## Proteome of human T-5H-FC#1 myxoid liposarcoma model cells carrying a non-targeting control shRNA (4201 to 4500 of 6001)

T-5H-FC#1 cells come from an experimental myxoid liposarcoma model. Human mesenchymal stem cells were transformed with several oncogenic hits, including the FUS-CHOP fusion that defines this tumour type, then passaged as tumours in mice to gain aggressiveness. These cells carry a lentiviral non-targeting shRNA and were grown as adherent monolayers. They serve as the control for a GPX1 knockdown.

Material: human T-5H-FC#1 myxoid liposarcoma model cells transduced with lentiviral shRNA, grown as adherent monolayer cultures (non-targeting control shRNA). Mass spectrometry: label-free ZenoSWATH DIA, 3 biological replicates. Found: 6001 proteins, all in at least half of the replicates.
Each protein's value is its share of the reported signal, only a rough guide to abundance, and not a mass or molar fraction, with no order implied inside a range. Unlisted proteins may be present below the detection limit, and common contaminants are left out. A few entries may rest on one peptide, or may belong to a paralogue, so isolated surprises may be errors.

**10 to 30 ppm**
- AATF
- ABCC1
- ABHD16A
- ABRAXAS2
- ACAD10
- ACADS
- ADGRE5
- AGL
- AGPAT3
- AKT2
- ALG1
- ALKBH4
- AMOTL2
- AMPD3
- ANAPC4
- ANKMY2
- ANKRD40
- ARHGAP12
- ARHGAP5
- ATF2
- ATP6V0C
- ATRAID
- AUP1
- AURKA
- B4GAT1
- BAG4
- BAK1
- BBLN
- BRAP
- BUB1B
- CA13
- CAMSAP1
- CASP8
- CBX8
- CCDC90B
- CD82
- CDCA3
- CDCA7L
- CDK11B
- CDKN1A
- CENPC
- CENPV
- CEP41
- CEP55
- CHAF1B
- CHCHD5
- CHCHD6
- CHD2
- CHEK1
- CHKA
- CHM
- CHUK
- CIAO2A
- CIT
- CKLF
- COMMD3
- COX15
- CTCF
- CTDNEP1
- CYB5R2
- DCAF6
- DCP1B
- DDX60
- DERPC
- DHODH
- DHRS7B
- DHX37
- DNAJC5
- DPAGT1
- DPH3
- DSN1
- DUS3L
- DYNLT3
- EARS2
- ELP4
- ELP5
- EML1
- EPDR1
- ESS2
- ETFDH
- EVA1A
- EYA3
- FADS1
- FAIM
- FECH
- FGD4
- FIGNL1
- FKBP7
- FNBP4
- FRYL
- FYCO1
- GALNT1
- GALNT7
- GCLC
- GEMIN7
- GLT8D1
- GOLGA5
- GOLPH3L
- GSDMD
- GTF2H1
- GTF2H3
- GTF3C2
- GTSE1
- HACL1
- HAUS5
- HMMR
- IL6
- INCENP
- INTS11
- INTS12
- INTS2
- INTS4
- IPO11
- IQGAP3
- IREB2
- ISCA1
- ITGA4
- ITGB7
- JAK1
- KCMF1
- KDM3B
- KIAA1143
- KIF1C
- LRCH1
- LRP10
- LRRC8A
- MAGED1
- MALT1
- MAP2K4
- MAP7D3
- MAPKAPK3
- MARK2
- MCUR1
- MECP2
- MED16
- MEF2D
- MFSD10
- MIEF1
- MIPEP
- MIS12
- MLPH
- MOB3A
- MOCS3
- MON2
- MPHOSPH8
- MRC2
- MRPL32
- MRPS21
- MSI2
- MTA3
- MTMR1
- MTRR
- MTX3
- MVB12A
- MYO1D
- MZT2B
- NAT14
- NBAS
- NCAPD3
- NDE1
- NGDN
- NISCH
- NMT2
- NOL9
- NOP9
- NT5C3A
- NUDT15
- NUDT16L1
- NUSAP1
- ORC3
- OXSM
- PALM2
- PANK4
- PARL
- PBX2
- PCCA
- PCM1
- PDF
- PIGU
- PLAT
- PLS1
- PM20D2
- PNISR
- POLB
- POLD3
- POLR1F
- POLR2M
- POLR3A
- POLR3D
- POM121C
- POP5
- PPP1R11
- PPP1R9B
- PPP2R5E
- PPP4R2
- PRIM1
- PRIM2
- PRKG1
- PROSER2
- PRRC2B
- PUM2
- RAB2B
- RAB31
- RAB4B
- RASA1
- RASA2
- RASA3
- RBCK1
- RBM15B
- RBM23
- RBM33
- RMDN3
- RNF149
- RNF167
- RPP25L
- RSRC1
- RUNX1
- RXRB
- SAMD4A
- SCAMP1
- SCYL2
- SEC22A
- SHPK
- SIRT6
- SLC12A4
- SLC20A1
- SLC24A2
- SLC27A4
- SLC39A7
- SMG1
- SOWAHC
- SPAG5
- SPATA5
- SPG21
- SPRY4
- SRGAP1
- SRGAP2
- STARD13
- STARD7
- STK4
- SURF2
- SUZ12
- SYNPO
- SYS1
- SZRD1
- TAF7
- TANC1
- TAOK1
- TARS2
- TASOR
- TFCP2
- TFDP1
- THNSL1
- THOC7
- TIMM10B
- TLE3
- TM9SF1
- TMBIM6
- TMEM167B
- TMEM181
- TMEM30A
- TOM1L2
- TRIO
- TRMT1L
- TSPAN6
- TTC17
- TULP3
- TYMP
- UACA
- UBA7
- UBE3C
- UBE4A
- UBXN6
- USF1
- USP13
- USP16
- USP24
- UTP15
- UTP4
- VAC14
- VIRMA
- WDCP
- WDR36
- WDR4
- WDR54
- WTAP
- XIAP
- YBEY
- YEATS4
- YTHDF1
- ZC3H14
- ZC3H7A
- ZDHHC20
- ZFAND2B
- ZFAND5
- ZFP36L1
- ZFYVE16
- ZMYM4
- ZNHIT2
- ZYG11B